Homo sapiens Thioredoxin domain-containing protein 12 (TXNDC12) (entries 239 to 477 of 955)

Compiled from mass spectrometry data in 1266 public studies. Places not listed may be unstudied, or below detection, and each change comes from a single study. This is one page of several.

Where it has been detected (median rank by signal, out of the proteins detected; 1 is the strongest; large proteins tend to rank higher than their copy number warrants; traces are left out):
- SK-N-SH cells (Homo sapiens with West Nile virus)	rank 870 of 3200 (1 study)
- cerebral organoids	rank 1100 of 5400 (9 studies, middle half 850 to 1200)
- HEK293T cells	rank 1100 of 5400 (44 studies, middle half 920 to 1500)
- MO3.13 cells	rank 690 of 2000 (3 studies, 430 to 1000)
- PLB-985 cells	rank 1200 of 5900 (1 study)
- C3A cells	rank 910 of 3400 (1 study)
- patient-derived glioblastoma cells	rank 990 of 4100 (1 study)
- OMM2.5 cells	rank 900 of 3400 (1 study)
- esophagus	rank 1200 of 5900 (2 studies, 740 to 1700)
- NCI-H2030 cells	rank 1200 of 5600 (2 studies, 550 to 1800)
- astrocytes	rank 1100 of 4800 (2 studies, 610 to 1600)
- A549-ACE2 cells (Homo sapiens with Severe acute respiratory syndrome-related coronavirus)	rank 1200 of 5700 (1 study)
- HEL92.1.7 cells	rank 1200 of 5800 (1 study)
- LUHMES cells	rank 1100 of 4700 (2 studies, 770 to 1400)
- 293T cells	rank 1200 of 5400 (2 studies)
- NLF cells	rank 950 of 3600 (1 study)
- LS180 cells	rank 1700 of 11000 (1 study)
- SK-MEL-28 cells	rank 1300 of 7000 (2 studies, 900 to 1800)
- HT-1080 cells	rank 1100 of 5000 (5 studies, 690 to 1400)
- N/TERT-1 keratinocytes	rank 1300 of 6900 (1 study)
- KG-1a cells	rank 1200 of 6000 (1 study)
- Merkel cell carcinoma xenograft tumor (Homo sapiens with Mus musculus)	rank 1600 of 11000 (1 study)
- MIA PaCa-2 cells	rank 1100 of 5200 (12 studies, middle half 860 to 1400)
- B-ALL cells	rank 680 of 1800 (1 study)
- U1 cells (Homo sapiens with Human immunodeficiency virus 1)	rank 1300 of 6400 (1 study)
- cytotrophoblast progenitor cells	rank 860 of 2900 (1 study)
- GP2d cells	rank 1300 of 6200 (1 study)
- U2OS cells	rank 1100 of 5000 (19 studies, middle half 830 to 1500)
- Huh7 cells (Homo sapiens with Severe acute respiratory syndrome coronavirus 2)	rank 1200 of 5900 (2 studies, 1100 to 1400)
- HPAF-II cells	rank 990 of 3800 (2 studies, 970 to 1000)
- hepatic progenitor cells	rank 930 of 3400 (1 study)
- IMR-90 cells	rank 1400 of 7500 (1 study)
- Hep3B2.1-7 cells	rank 1300 of 6600 (1 study)
- HFFF2 cells (Homo sapiens with Human betaherpesvirus 5)	rank 1300 of 6800 (1 study)
- ChiPS4 cells	rank 1000 of 3900 (1 study)
- skin fibroblasts	rank 1100 of 4400 (7 studies, 650 to 1500)
- KARPAS-45 cells	rank 940 of 3400 (1 study)
- GAMG cells	rank 1400 of 7000 (2 studies, 1300 to 1400)
- KM12SM cells	rank 1300 of 6700 (1 study)
- 22Rv1 cells	rank 1200 of 5100 (9 studies, middle half 760 to 1300)
- MM.1S cells	rank 1200 of 5600 (8 studies, middle half 1100 to 1400)
- CD4+ CAR-T cells	rank 1200 of 5100 (1 study)
- NCI-H292 cells	rank 740 of 2000 (1 study)
- 451Lu cells	rank 1000 of 4000 (1 study)
- BxPC-3 cells	rank 950 of 3300 (3 studies, 920 to 980)
- SF188 cells	rank 860 of 2800 (1 study)
- cultured adipocytes	rank 1300 of 6000 (1 study)
- bone marrow mesenchymal stem cells	rank 1000 of 4000 (1 study)
- DKFZ-BT40 cells	rank 1200 of 5600 (1 study)
- HFF-1 cells (Homo sapiens with Monkeypox virus)	rank 910 of 3000 (1 study)
- OCI-AML2 cells	rank 1200 of 5200 (2 studies)
- SK-N-BE(2) cells	rank 1300 of 6600 (2 studies, 850 to 1800)
- CuFi-5 cells	rank 1000 of 3700 (1 study)
- HFFF-TERT fibroblasts (Homo sapiens with Vaccinia virus)	rank 1400 of 6900 (2 studies, 890 to 1900)
- LS1034 cells	rank 1500 of 7900 (1 study)
- chronic lymphocytic leukemia cells	rank 1100 of 4000 (2 studies, 640 to 1500)
- liver metastasis	rank 1400 of 7000 (1 study)
- U937 cells	rank 1200 of 5400 (6 studies, 290 to 1800)
- EOL-1 cells	rank 1300 of 5900 (1 study)
- aortic valve	rank 1000 of 3800 (1 study)
- A549-ACE2 cells (Homo sapiens with Severe acute respiratory syndrome coronavirus 2)	rank 1200 of 5400 (2 studies, 1200 to 1300)
- SW480 and SW620 cells	rank 1000 of 3700 (1 study)
- lentoid bodies	rank 1600 of 8700 (1 study)
- SK-N-SH cells (Homo sapiens with Severe acute respiratory syndrome coronavirus 2)	rank 1200 of 4600 (1 study)
- JSQ-3 cells	rank 980 of 3300 (1 study)
- dermal fibroblasts	rank 1300 of 5300 (10 studies, middle half 990 to 1500)
- MCF10A cells	rank 1200 of 4500 (10 studies, middle half 1100 to 1200)
- iPSC-derived astrocytes (Homo sapiens with JC polyomavirus)	rank 1500 of 7600 (1 study)
- teratoma	rank 1000 of 3400 (1 study)
- HFFF-TERT fibroblasts	rank 1400 of 6900 (2 studies, 850 to 2000)
- Huh7 cells (Homo sapiens with Zika virus)	rank 740 of 1800 (1 study)
- luminal progenitor cells	rank 1300 of 5800 (1 study)
- ME-1 cells	rank 1300 of 5800 (1 study)
- T24 cells	rank 1100 of 4400 (4 studies, 76 to 1800)
- EGI-1 cells	rank 1300 of 5800 (1 study)
- IMR-32 cells	rank 980 of 3200 (1 study)
- oral squamous cell carcinoma	rank 1200 of 4600 (1 study)
- KG-1 cells	rank 1400 of 6000 (1 study)
- hepatic stellate cells	rank 1400 of 6400 (1 study)
- endometrium	rank 1100 of 4000 (1 study)
- acute myeloid leukemia cells	rank 1100 of 4300 (1 study)
- iPSC-derived macrophages	rank 1200 of 4500 (4 studies, 600 to 2100)
- astrocytes (Homo sapiens with Severe acute respiratory syndrome coronavirus 2)	rank 1300 of 5600 (1 study)
- A549-ACE2 cells	rank 1300 of 5400 (2 studies, 1200 to 1400)
- cardiac microtissue	rank 1000 of 3300 (1 study)
- UM-UC-3 cells	rank 1300 of 5200 (1 study)
- memory T cells	rank 1300 of 5500 (1 study)
- Caco-2 cells	rank 1200 of 4900 (6 studies, 980 to 1900)
- AMO-1 cells	rank 1100 of 3900 (2 studies, 1000 to 1200)
- stratum corneum	rank 1100 of 3500 (1 study)
- iPSC-derived cardiomyocytes	rank 1400 of 6000 (7 studies, 420 to 1800)
- pluripotent stem cell-derived neurons	rank 1100 of 4100 (1 study)
- KMS-34 cells	rank 1200 of 4700 (1 study)
- myoblasts (Homo sapiens with Zika virus)	rank 1000 of 3300 (1 study)
- T-REx-293 cells	rank 1500 of 7100 (2 studies, 1000 to 2000)
- bone marrow plasma cells	rank 1300 of 4900 (2 studies, 420 to 2100)
- CD8+ T cells	rank 900 of 2500 (2 studies, 560 to 1200)
- Huh7 cells (Homo sapiens with MERS coronavirus)	rank 1500 of 6900 (1 study)
- RPTEC/TERT1 cells	rank 1000 of 3300 (2 studies, 1000 to 1100)
- PC-3 cells	rank 1500 of 6400 (9 studies, middle half 700 to 2000)
- 2102Ep cells	rank 1000 of 3200 (1 study)
- gingival fibroblasts (Homo sapiens with Human alphaherpesvirus 1)	rank 1300 of 5200 (1 study)
- monocyte-derived dendritic cells	rank 840 of 2100 (1 study)
- A549 cells	rank 1400 of 6300 (28 studies, middle half 1100 to 1800)
- H4 cells	rank 1300 of 5100 (1 study)
- DKFZ-BT66 cells	rank 1400 of 5700 (1 study)
- peripheral blood leukocytes	rank 1200 of 4100 (1 study)
- intrahepatic cholangiocarcinoma cell lines	rank 950 of 2700 (1 study)
- colon goblet cells	rank 1500 of 6800 (1 study)
- NCI-H1650 cells	rank 1100 of 3300 (1 study)
- blood neutrophils	rank 1200 of 3900 (8 studies, middle half 880 to 2200)
- urothelial tumor cells	rank 1100 of 3700 (1 study)
- HK-2 cells (Homo sapiens with Severe acute respiratory syndrome coronavirus 2)	rank 1200 of 4300 (1 study)
- PL-21 cells	rank 1400 of 5700 (1 study)
- temporal artery	rank 1200 of 4200 (1 study)
- pancreatic duct-like organoids	rank 1300 of 5200 (2 studies, 620 to 2100)
- head and neck squamous cell carcinoma tumor	rank 1800 of 9200 (1 study)
- occipital artery	rank 1200 of 4200 (1 study)
- alveolar type 2 epithelial cells	rank 960 of 2600 (1 study)
- H1975 cells	rank 1000 of 3000 (1 study)
- neurons	rank 1400 of 5800 (1 study)
- RPE1 cells	rank 1200 of 3800 (4 studies, 900 to 1800)
- CFPAC-1 cells	rank 880 of 2200 (2 studies, 780 to 980)
- meibomian gland carcinoma cells	rank 1200 of 3800 (1 study)
- induced neurons	rank 1500 of 5900 (5 studies, 920 to 3400)
- epidermis of skin equivalent	rank 1200 of 3700 (1 study)
- naive T cells	rank 1400 of 5400 (1 study)
- HEK293A cells	rank 1300 of 4400 (1 study)
- coronary artery smooth muscle cells	rank 1100 of 3600 (2 studies, 1000 to 1300)
- bone marrow mesenchymal progenitor cells	rank 1100 of 3500 (1 study)
- SNU-387 cells	rank 1500 of 6300 (2 studies, 500 to 2500)
- MDA-MB-231 cells	rank 1300 of 4500 (37 studies, middle half 970 to 1900)
- granulosa cells	rank 1200 of 4000 (4 studies, 730 to 2400)
- kidney organoids	rank 1200 of 3800 (2 studies, 890 to 1500)
- SUIT-2 cells	rank 920 of 2300 (2 studies, 840 to 1000)
- medulloblastoma tumor	rank 1800 of 8300 (1 study)
- DLD-1 cells	rank 1300 of 4200 (8 studies, middle half 930 to 1400)
- MDA-MB-231-LM2 cells	rank 1400 of 5600 (1 study)
- mesangial cells	rank 1600 of 6800 (1 study)
- urothelial tumoroids	rank 1200 of 3800 (1 study)
- iPSC-derived endothelial cells	rank 1600 of 6700 (1 study)
- bronchial epithelial cells	rank 1400 of 5500 (1 study)
- bronchial epithelial cells (Homo sapiens with Severe acute respiratory syndrome coronavirus 2)	rank 1400 of 5400 (1 study)
- liver sinusoidal endothelial cells	rank 1600 of 6800 (1 study)
- hTERT-BJ-5ta fibroblasts	rank 940 of 2300 (1 study)
- astrocytes (Homo sapiens with Human immunodeficiency virus 1 with Severe acute respiratory syndrome coronavirus 2)	rank 1500 of 5600 (1 study)
- pancreatic tumor	rank 1400 of 5100 (4 studies, 1000 to 1700)
- MKN cells	rank 930 of 2200 (1 study)
- brain microvascular endothelial cells	rank 1400 of 4900 (5 studies, 1200 to 1600)
- PEER cells	rank 1100 of 3400 (1 study)
- melanoma	rank 1700 of 7300 (3 studies, 400 to 3500)
- epidermal keratinocytes	rank 1000 of 2600 (2 studies, 550 to 1400)
- HBEC3-KT cells	rank 1300 of 4600 (1 study)
- OECM-1 cells	rank 1600 of 6700 (1 study)
- H460 cells	rank 1400 of 4800 (2 studies, 460 to 2300)
- menstrual blood-derived mesenchymal stem cells	rank 710 of 1300 (1 study)
- MCF-7 cells	rank 1400 of 4800 (28 studies, middle half 980 to 1800)
- NUGC-4 cells	rank 950 of 2300 (1 study)
- HaCaT cells	rank 1200 of 3900 (7 studies, 800 to 1800)
- RPMI-8226 cells	rank 1400 of 4900 (3 studies, 530 to 1400)
- OCI-AML3 cells	rank 1300 of 4300 (3 studies, 900 to 1400)
- glioblastoma cells	rank 1600 of 6800 (4 studies, 1000 to 2200)
- A549 cells (Homo sapiens with Severe acute respiratory syndrome coronavirus 2)	rank 1300 of 4100 (4 studies, 1100 to 1500)
- pancreas	rank 1300 of 4500 (5 studies, 1100 to 1800)
- skin	rank 1200 of 3400 (10 studies, middle half 710 to 1500)
- MUTZ-3 cells	rank 1300 of 4200 (1 study)
- embryoid bodies	rank 1700 of 7200 (1 study)
- OCI-AML5 cells	rank 1500 of 5900 (1 study)
- pericytes	rank 1600 of 6500 (1 study)
- NCI-H1568 cells	rank 1700 of 7200 (1 study)
- bone marrow leukemic blasts	rank 930 of 2200 (1 study)
- colorectal tumor	rank 1400 of 5100 (4 studies, 750 to 1800)
- peripheral blood leukemia cells	rank 1500 of 5600 (3 studies, 1500 to 1600)
- OCI cells	rank 1100 of 2900 (1 study)
- COR-L24 cells	rank 1900 of 8500 (1 study)
- CD34+ hematopoietic stem/progenitor cells	rank 1700 of 7000 (1 study)
- Huh-7 Lunet cells	rank 1000 of 2700 (1 study)
- cartilage chondrocytes	rank 1100 of 3100 (1 study)
- lung	rank 1400 of 4700 (7 studies, 730 to 2400)
- keratinocytes	rank 1300 of 4100 (6 studies, 600 to 1800)
- colon organoids	rank 1500 of 5400 (2 studies, 1400 to 1600)
- adipose-derived stem cells	rank 1100 of 3100 (1 study)
- subcutaneous adipose tissue	rank 1300 of 3900 (3 studies, 1100 to 2500)
- bronchial epithelial cells (Homo sapiens with Severe acute respiratory syndrome-related coronavirus)	rank 1500 of 5400 (1 study)
- mesenchymal stem cells	rank 1400 of 4800 (4 studies, 1200 to 4100)
- ARPE-19 cells	rank 1700 of 6600 (2 studies, 690 to 2600)
- breast cell lines	rank 990 of 2300 (1 study)
- cervical squamous cell carcinoma cells	rank 1600 of 6300 (1 study)
- skeletal muscle myotubes	rank 1200 of 3600 (1 study)
- epidermis	rank 1000 of 2600 (1 study)
- BE(2)-C cells	rank 1500 of 5400 (2 studies, 1100 to 1900)
- monocytes	rank 1100 of 2900 (4 studies, 830 to 1400)
- ALL-SIL cells	rank 1200 of 3300 (1 study)
- SeAx cells	rank 1200 of 3500 (1 study)
- medulloblastoma	rank 1800 of 7700 (2 studies, 1700 to 1900)
- RKO cells	rank 1600 of 5600 (8 studies, middle half 1300 to 2500)
- Hs 766T cells	rank 1000 of 2400 (2 studies, 920 to 1100)
- QBI-293 cells	rank 1700 of 7000 (1 study)
- iPSC-derived neuronal cells	rank 1800 of 7600 (1 study)
- kidney tubular epithelial cells	rank 2000 of 9200 (1 study)
- intestinal epithelial cell monolayers	rank 1600 of 5500 (1 study)
- bronchoalveolar lavage fluid	rank 1400 of 4600 (1 study)
- SK-BR-3 cells	rank 1600 of 5600 (3 studies, 280 to 1800)
- MDA-MB-468 cells	rank 1600 of 5600 (5 studies, 1000 to 3400)
- AsPC-1 cells	rank 1300 of 4000 (3 studies, 1100 to 1600)
- 786-O cells	rank 980 of 2200 (1 study)
- breast	rank 1700 of 6600 (2 studies, 1400 to 2000)
- NBL-S cells	rank 1300 of 3900 (1 study)
- A549 cells (Homo sapiens with Human adenovirus C serotype 5)	rank 1600 of 5600 (1 study)
- renal proximal tubular epithelial cells	rank 1800 of 7500 (1 study)
- Mast97 cells	rank 2000 of 8700 (1 study)
- lung microvascular endothelial cells	rank 1400 of 4600 (1 study)
- blastocyst	rank 1600 of 5800 (1 study)
- breast tumor	rank 1500 of 4700 (4 studies, 750 to 2500)
- renal proximal tubular epithelial cells (Homo sapiens with BK polyomavirus)	rank 1900 of 7500 (1 study)
- circulating osteoprogenitor cells	rank 1200 of 2900 (1 study)
- RS4;11 cells	rank 1600 of 5800 (1 study)
- NCI-H1975 cells	rank 1900 of 7900 (1 study)
- patient-derived tumoroids	rank 1800 of 6600 (1 study)
- monocytes (Homo sapiens with Zika virus)	rank 1200 of 2800 (1 study)
- high-grade glioma	rank 1500 of 4600 (1 study)
- T47D cells	rank 1400 of 4300 (8 studies, middle half 1000 to 2200)
- oocytes	rank 950 of 1900 (1 study)
- Caki-2 cells	rank 1200 of 3300 (1 study)
- SNU-C5 cells (Homo sapiens with Escherichia coli)	rank 2100 of 9100 (1 study)
- dermal lymphatic endothelial cells	rank 1500 of 4600 (1 study)
- Huh7 xenograft tumor (Homo sapiens with Mus musculus)	rank 1400 of 4400 (1 study)
- ovarian tumor	rank 1900 of 7300 (3 studies, 1000 to 2600)
- iPS cells	rank 1300 of 3400 (5 studies, 520 to 1300)
- N/TERT keratinocytes	rank 1500 of 4700 (1 study)
- H1944 cells	rank 1100 of 2700 (1 study)
- pancreatic cancer cells	rank 1800 of 7000 (2 studies, 1700 to 1900)
- A549 cells (Homo sapiens with Influenza A virus)	rank 1800 of 7100 (4 studies, 1300 to 2000)
- MKN45 cells	rank 1100 of 2400 (1 study)
- umbilical cord blood	rank 1000 of 2200 (1 study)
- P12-ICHIKAWA cells	rank 1300 of 3300 (1 study)
- peripheral blood mononuclear cells	rank 1700 of 5700 (4 studies, 870 to 2700)
- nasal mucosa	rank 1400 of 4000 (1 study)
- LNCaP cells	rank 1800 of 6400 (4 studies, 740 to 2400)